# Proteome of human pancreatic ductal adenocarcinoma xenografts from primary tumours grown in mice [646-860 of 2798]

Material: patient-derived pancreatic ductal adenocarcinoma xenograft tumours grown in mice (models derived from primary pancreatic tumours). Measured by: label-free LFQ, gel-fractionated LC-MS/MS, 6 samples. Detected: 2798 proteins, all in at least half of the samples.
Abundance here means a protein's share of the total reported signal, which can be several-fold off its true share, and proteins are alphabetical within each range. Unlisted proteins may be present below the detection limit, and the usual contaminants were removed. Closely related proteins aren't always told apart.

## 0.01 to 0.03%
* ABHD11 (sn-1-specific diacylglycerol lipase ABHD11) from Homo sapiens
* ACOT9 (Acyl-coenzyme A thioesterase 9, mitochondrial) from Homo sapiens
* ACSL5 (Long-chain-fatty-acid--CoA ligase 5) from Homo sapiens
* Actn1 (Alpha-actinin-1) from Mus musculus
* ACY1 (Aminoacylase-1) from Homo sapiens
* ADH1C/ADH1A/ADH1B (Alcohol dehydrogenase 1C) from Homo sapiens
* ADH5 (Alcohol dehydrogenase class-3) from Homo sapiens
* AHNAK2 (Protein AHNAK2) from Homo sapiens
* Ak1 (Adenylate kinase isoenzyme 1) from Mus musculus
* Ak3 (GTP:AMP phosphotransferase AK3, mitochondrial) from Mus musculus
* Akr1a1 (Aldo-keto reductase family 1 member A1) from Mus musculus
* AKR1C1 (Aldo-keto reductase family 1 member C1) from Homo sapiens
* AKR7A3 (Aldo-keto reductase family 7 member A3) from Homo sapiens
* Aldh2 (Aldehyde dehydrogenase, mitochondrial) from Mus musculus
* ALDH7A1 (Alpha-aminoadipic semialdehyde dehydrogenase) from Homo sapiens
* ALDH9A1 (4-trimethylaminobutyraldehyde dehydrogenase) from Homo sapiens
* Aldoa (Fructose-bisphosphate aldolase A) from Mus musculus
* ANP32B (Acidic leucine-rich nuclear phosphoprotein 32 family member B) from Homo sapiens
* Anxa11 (Annexin A11) from Mus musculus
* Anxa4 (Annexin A4) from Mus musculus
* AP2A1 (AP-2 complex subunit alpha-1) from Homo sapiens
* ARPC5L (Actin-related protein 2/3 complex subunit 5-like protein) from Homo sapiens
* Atox1 (Copper transport protein ATOX1) from Mus musculus
* ATP5IF1 (ATPase inhibitor, mitochondrial) from Homo sapiens
* Atp5mf (ATP synthase F(0) complex subunit f, mitochondrial) from Mus musculus
* Atp5pd (ATP synthase peripheral stalk subunit d, mitochondrial) from Mus musculus
* Blvrb (Flavin reductase (NADPH)) from Mus musculus
* C3 (Complement C3) from Homo sapiens
* Canx (Calnexin) from Mus musculus
* Capg (Macrophage-capping protein) from Mus musculus
* CAST (Calpastatin) from Homo sapiens
* CAT (Catalase) from Homo sapiens
* CAV1 (Caveolin-1) from Homo sapiens
* CBR3 (Carbonyl reductase [NADPH] 3) from Homo sapiens
* CDC42BPA (Serine/threonine-protein kinase MRCK alpha) from Homo sapiens
* COA3 (Cytochrome c oxidase assembly factor 3 homolog, mitochondrial) from Homo sapiens
* Cox6b1 (Cytochrome c oxidase subunit 6B1) from Mus musculus
* CRIP2 (Cysteine-rich protein 2) from Homo sapiens
* CST3 (Cystatin-C) from Homo sapiens
* CTSH (Pro-cathepsin H) from Homo sapiens
* Cycs/Cyct (Cytochrome c, somatic) from Mus musculus
* CYFIP1 (Cytoplasmic FMR1-interacting protein 1) from Homo sapiens
* DPP3 (Dipeptidyl peptidase 3) from Homo sapiens
* DSTN (Destrin) from Homo sapiens
* DUSP3 (Dual specificity protein phosphatase 3) from Homo sapiens
* EBP (3-beta-hydroxysteroid-Delta(8),Delta(7)-isomerase) from Homo sapiens
* EIF4A3 (Eukaryotic initiation factor 4A-III) from Homo sapiens
* EIF4E (Eukaryotic translation initiation factor 4E) from Homo sapiens
* EIF5 (Eukaryotic translation initiation factor 5) from Homo sapiens
* EML4 (Echinoderm microtubule-associated protein-like 4) from Homo sapiens
* EPCAM (Epithelial cell adhesion molecule) from Homo sapiens
* EPHX1 (Epoxide hydrolase 1) from Homo sapiens
* ERLIN2 (Erlin-2) from Homo sapiens
* ERP29 (Endoplasmic reticulum resident protein 29) from Homo sapiens
* ERP44 (Endoplasmic reticulum resident protein 44) from Homo sapiens
* Etfb (Electron transfer flavoprotein subunit beta) from Mus musculus
* F2 (Prothrombin) from Homo sapiens
* FAM162A (Protein FAM162A) from Homo sapiens
* FARSB (Phenylalanine--tRNA ligase beta subunit) from Homo sapiens
* Fcer1g (High affinity immunoglobulin epsilon receptor subunit gamma) from Mus musculus
* FHL2 (Four and a half LIM domains protein 2) from Homo sapiens
* FKBP4 (Peptidyl-prolyl cis-trans isomerase FKBP4) from Homo sapiens
* FUBP1 (Far upstream element-binding protein 1) from Homo sapiens
* G3BP1 (Ras GTPase-activating protein-binding protein 1) from Homo sapiens
* GARS1 (Glycine--tRNA ligase) from Homo sapiens
* GART (Trifunctional purine biosynthetic protein adenosine-3) from Homo sapiens
* GATD3 (Glutamine amidotransferase-like class 1 domain-containing protein 3, mitochondrial) from Homo sapiens
* Gatm (Glycine amidinotransferase, mitochondrial) from Mus musculus
* GCN1 (Stalled ribosome sensor GCN1) from Homo sapiens
* Gda (Guanine deaminase) from Mus musculus
* GDI1 (Rab GDP dissociation inhibitor alpha) from Homo sapiens
* GLG1 (Golgi apparatus protein 1) from Homo sapiens
* Glrx (Glutaredoxin-1) from Mus musculus
* Gnpda1 (Glucosamine-6-phosphate deaminase 1) from Mus musculus
* GNPNAT1 (Glucosamine 6-phosphate N-acetyltransferase) from Homo sapiens
* Gpi (Glucose-6-phosphate isomerase) from Mus musculus
* GPX4 (Phospholipid hydroperoxide glutathione peroxidase GPX4) from Homo sapiens
* GRHPR (Glyoxylate reductase/hydroxypyruvate reductase) from Homo sapiens
* GRPEL1 (GrpE protein homolog 1, mitochondrial) from Homo sapiens
* GSS (Glutathione synthetase) from Homo sapiens
* Gstm1 (Glutathione S-transferase Mu 1) from Mus musculus
* GSTM1 (Glutathione S-transferase Mu 1) from Homo sapiens
* Gusb (Beta-glucuronidase) from Mus musculus
* HADH (Hydroxyacyl-coenzyme A dehydrogenase, mitochondrial) from Homo sapiens
* HBB (Hemoglobin subunit beta) from Homo sapiens
* Hexa (Beta-hexosaminidase subunit alpha) from Mus musculus
* HEXB (Beta-hexosaminidase subunit beta) from Homo sapiens
* HIGD1A (HIG1 domain family member 1A, mitochondrial) from Homo sapiens
* Hint1 (Adenosine 5'-monophosphoramidase HINT1) from Mus musculus
* HINT2 (Adenosine 5'-monophosphoramidase HINT2) from Homo sapiens
* HK1 (Hexokinase-1) from Homo sapiens
* HK2 (Hexokinase-2) from Homo sapiens
* HNRNPR (Heterogeneous nuclear ribonucleoprotein R) from Homo sapiens
* HSP90AB2P (Putative heat shock protein HSP 90-beta 2) from Homo sapiens
* HSPG2 (Basement membrane-specific heparan sulfate proteoglycan core protein) from Homo sapiens
* HSPH1 (Heat shock protein 105 kDa) from Homo sapiens
* IARS2 (Isoleucine--tRNA ligase, mitochondrial) from Homo sapiens
* IL18 (Interleukin-18) from Homo sapiens
* IL1RN (Interleukin-1 receptor antagonist protein) from Homo sapiens
* Impa1 (Inositol monophosphatase 1) from Mus musculus
* IMPDH2 (Inosine-5'-monophosphate dehydrogenase 2) from Homo sapiens
* IPO5 (Importin-5) from Homo sapiens
* Iqgap1 (Ras GTPase-activating-like protein IQGAP1) from Mus musculus
* IQGAP2 (Ras GTPase-activating-like protein IQGAP2) from Homo sapiens
* ITGA6 (Integrin alpha-6) from Homo sapiens
* ITPA (Inosine triphosphate pyrophosphatase) from Homo sapiens
* ITPR3/ITPR2 (Inositol 1,4,5-trisphosphate-gated calcium channel ITPR3) from Homo sapiens
* JPT1 (Jupiter microtubule associated homolog 1) from Homo sapiens
* KARS1 (Lysine--tRNA ligase) from Homo sapiens
* KGD4 (Alpha-ketoglutarate dehydrogenase component 4) from Homo sapiens
* LAMTOR1 (Ragulator complex protein LAMTOR1) from Homo sapiens
* LGMN (Legumain) from Homo sapiens
* Lman2 (Vesicular integral-membrane protein VIP36) from Mus musculus
* LMO7 (LIM domain only protein 7) from Homo sapiens
* LPP (Lipoma-preferred partner) from Homo sapiens
* MAGOHB (Protein mago nashi homolog 2) from Homo sapiens
* MAOA (Amine oxidase [flavin-containing] A) from Homo sapiens
* MAP4 (Microtubule-associated protein 4) from Homo sapiens
* MAPK1 (Mitogen-activated protein kinase 1) from Homo sapiens
* MAPRE1 (Microtubule-associated protein RP/EB family member 1) from Homo sapiens
* Mcam (Cell surface glycoprotein MUC18) from Mus musculus
* MESD (LRP chaperone MESD) from Homo sapiens
* MRPL12 (Mitochondrial dicarboxylate carrier) from Homo sapiens
* Mtco2 (Cytochrome c oxidase subunit 2) from Mus musculus
* Mtpn (Myotrophin) from Mus musculus
* MYDGF (Myeloid-derived growth factor) from Homo sapiens
* Myh10 (Myosin-10) from Mus musculus
* MYO1C (Unconventional myosin-Ic) from Homo sapiens
* NAMPT (Nicotinamide phosphoribosyltransferase) from Homo sapiens
* NAP1L1 (Nucleosome assembly protein 1-like 1) from Homo sapiens
* NAP1L4 (Nucleosome assembly protein 1-like 4) from Homo sapiens
* NARS1 (Asparagine--tRNA ligase, cytoplasmic) from Homo sapiens
* NDUFA2 (NADH dehydrogenase [ubiquinone] 1 alpha subcomplex subunit 2) from Homo sapiens
* NDUFA8 (NADH dehydrogenase [ubiquinone] 1 alpha subcomplex subunit 8) from Homo sapiens
* NDUFB10 (NADH dehydrogenase [ubiquinone] 1 beta subcomplex subunit 10) from Homo sapiens
* NDUFB4 (NADH dehydrogenase [ubiquinone] 1 beta subcomplex subunit 4) from Homo sapiens
* NHERF1 (Na(+)/H(+) exchange regulatory cofactor NHE-RF1) from Homo sapiens
* NIPSNAP2 (Protein NipSnap homolog 2) from Homo sapiens
* NOP56 (Nucleolar protein 56) from Homo sapiens
* NSF (Vesicle-fusing ATPase) from Homo sapiens
* NUCB1 (Nucleobindin-1) from Homo sapiens
* OAT (Ornithine aminotransferase, mitochondrial) from Homo sapiens
* PAFAH1B3 (Platelet-activating factor acetylhydrolase IB subunit alpha1) from Homo sapiens
* PAK2 (Serine/threonine-protein kinase PAK 2) from Homo sapiens
* PARP1 (Poly [ADP-ribose] polymerase 1) from Homo sapiens
* PDCD5 (Programmed cell death protein 5) from Homo sapiens
* PDHB (Pyruvate dehydrogenase E1 component subunit beta, mitochondrial) from Homo sapiens
* Pdia4 (Protein disulfide-isomerase A4) from Mus musculus
* Pdia6 (Protein disulfide-isomerase A6) from Mus musculus
* PDXDC1/PDXDC2P (Pyridoxal-dependent decarboxylase domain-containing protein 1) from Homo sapiens
* PDXK (Pyridoxal kinase) from Homo sapiens
* PFKL (ATP-dependent 6-phosphofructokinase, liver type) from Homo sapiens
* PGAM5 (Serine/threonine-protein phosphatase PGAM5, mitochondrial) from Homo sapiens
* Pgk1 (Phosphoglycerate kinase 1) from Mus musculus
* PGRMC2 (Membrane-associated progesterone receptor component 2) from Homo sapiens
* Picalm (Phosphatidylinositol-binding clathrin assembly protein) from Mus musculus
* Plp2 (Proteolipid protein 2) from Mus musculus
* PML (Protein PML) from Homo sapiens
* PMM2 (Phosphomannomutase 2) from Homo sapiens
* Ppic (Peptidyl-prolyl cis-trans isomerase C) from Mus musculus
* PRPF19 (Pre-mRNA-processing factor 19) from Homo sapiens
* PSMB9 (Proteasome subunit beta type-9) from Homo sapiens
* PSMC3 (26S protease regulatory subunit 6A) from Homo sapiens
* PSMD1 (26S proteasome non-ATPase regulatory subunit 1) from Homo sapiens
* PSMD13 (26S proteasome non-ATPase regulatory subunit 13) from Homo sapiens
* PSMD3 (26S proteasome non-ATPase regulatory subunit 3) from Homo sapiens
* PSMD6 (26S proteasome non-ATPase regulatory subunit 6) from Homo sapiens
* Ptpn6 (Tyrosine-protein phosphatase non-receptor type 6) from Mus musculus
* QARS1 (Glutamine--tRNA ligase) from Homo sapiens
* RAD50 (DNA repair protein RAD50) from Homo sapiens
* RALB (Ras-related protein Ral-B) from Homo sapiens
* RALY (RNA-binding protein Raly) from Homo sapiens
* RCC1 (Regulator of chromosome condensation) from Homo sapiens
* RCC2 (Protein RCC2) from Homo sapiens
* RCN1 (Reticulocalbin-1) from Homo sapiens
* REG4 (Regenerating islet-derived protein 4) from Homo sapiens
* RIDA (2-iminobutanoate/2-iminopropanoate deaminase) from Homo sapiens
* RPL13A/RPL13AP3 (Large ribosomal subunit protein uL13) from Homo sapiens
* Rpl18 (Large ribosomal subunit protein eL18) from Mus musculus
* Rplp1 (Large ribosomal subunit protein P1) from Mus musculus
* RPN2 (Dolichyl-diphosphooligosaccharide--protein glycosyltransferase subunit 2) from Homo sapiens
* RRAS (Ras-related protein R-Ras) from Homo sapiens
* Rrbp1 (Ribosome-binding protein 1) from Mus musculus
* RTRAF (RNA transcription, translation and transport factor protein) from Homo sapiens
* S100a10 (Protein S100-A10) from Mus musculus
* SARS1 (Serine--tRNA ligase, cytoplasmic) from Homo sapiens
* SEC23A (Protein transport protein Sec23A) from Homo sapiens
* Serpinf2 (Alpha-2-antiplasmin) from Mus musculus
* SERPINH1 (Serpin H1) from Homo sapiens
* SFXN3 (Sideroflexin-3) from Homo sapiens
* SLC25A13 (Electrogenic aspartate/glutamate antiporter SLC25A13, mitochondrial) from Homo sapiens
* SLC25A24 (Mitochondrial adenyl nucleotide antiporter SLC25A24) from Homo sapiens
* SNRPA (U1 small nuclear ribonucleoprotein A) from Homo sapiens
* SNRPA1 (U2 small nuclear ribonucleoprotein A') from Homo sapiens
* St13 (Hsc70-interacting protein) from Mus musculus
* SUCLG2 (Succinate--CoA ligase [GDP-forming] subunit beta, mitochondrial) from Homo sapiens
* TARS1 (Threonine--tRNA ligase 1, cytoplasmic) from Homo sapiens
* Tax1bp3 (Tax1-binding protein 3) from Mus musculus
* Tgfbi (Transforming growth factor-beta-induced protein ig-h3) from Mus musculus
* TICAM2/TMED7 (TIR domain-containing adapter molecule 2) from Homo sapiens
* Tm9sf2 (Transmembrane 9 superfamily member 2) from Mus musculus
* TWF1 (Twinfilin-1) from Homo sapiens
* Txn (Thioredoxin) from Mus musculus
* Txndc5 (Thioredoxin domain-containing protein 5) from Mus musculus
* UFC1 (Ubiquitin-fold modifier-conjugating enzyme 1) from Homo sapiens
* UGGT1 (UDP-glucose:glycoprotein glucosyltransferase 1) from Homo sapiens
* UPF1 (Regulator of nonsense transcripts 1) from Homo sapiens
* UQCR10 (Cytochrome b-c1 complex subunit 9) from Homo sapiens
* USO1 (General vesicular transport factor p115) from Homo sapiens
* USP5/USP13 (Ubiquitin carboxyl-terminal hydrolase 5) from Homo sapiens
* VARS1 (Valine--tRNA ligase) from Homo sapiens
* VAT1 (Synaptic vesicle membrane protein VAT-1 homolog) from Homo sapiens
* WARS1 (Tryptophan--tRNA ligase, cytoplasmic) from Homo sapiens
* Wdr1 (WD repeat-containing protein 1) from Mus musculus
* Ywhab (14-3-3 protein beta/alpha) from Mus musculus